## Zinc finger CCHC domain-containing protein 8 (Zcchc8), Rattus norvegicus

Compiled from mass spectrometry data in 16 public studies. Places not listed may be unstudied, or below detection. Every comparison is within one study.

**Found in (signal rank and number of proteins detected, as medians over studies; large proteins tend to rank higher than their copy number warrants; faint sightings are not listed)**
  PC12 cells	no. 790 of 3900 (1 study)
  R28 cells	no. 1700 of 4200 (1 study)
  heart primordium	no. 2200 of 7200 (1 study)
  INS-1E cells	no. 2700 of 10000 (1 study)
  thymus	no. 1800 of 3800 (1 study)
  primitive heart tube	no. 2600 of 7100 (1 study)
  cultured neuronal cells	no. 2700 of 6300 (1 study)
  astrocytes	no. 2100 of 3700 (1 study)
  atrial cardiomyocytes	no. 2300 of 4400 (1 study)
  INS-1 cells	no. 2600 of 5000 (1 study)
  lung	no. 3700 of 7600 (2 studies, 2900 to 4400)
  kidney	no. 3600 of 7300 (3 studies, 3500 to 5000)
  liver	no. 3300 of 5600 (2 studies, 2100 to 4400)
  bone marrow mesenchymal stromal cells	no. 4100 of 7300 (1 study)
  testis	no. 3600 of 5600 (1 study)
  neurointermediate lobe of pituitary	no. 4900 of 7800 (1 study)

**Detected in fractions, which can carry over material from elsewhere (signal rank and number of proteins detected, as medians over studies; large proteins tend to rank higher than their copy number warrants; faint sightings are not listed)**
  INS-1E cells, nucleus	no. 1200 of 9300 (1 study)
  INS-1E cells, membranes	no. 1700 of 9300 (1 study)

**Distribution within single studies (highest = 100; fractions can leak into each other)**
  fractions of INS-1E cells: nucleus 100, membranes 44, whole 24, cytoplasm 14

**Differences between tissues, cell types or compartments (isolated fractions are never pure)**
  cytoplasm vs total lysate, in Rattus norvegicus INS-1E cells: 2.1x lower (n=3)
  nucleus vs total lysate, in Rattus norvegicus INS-1E cells: 3.9x higher (n=3)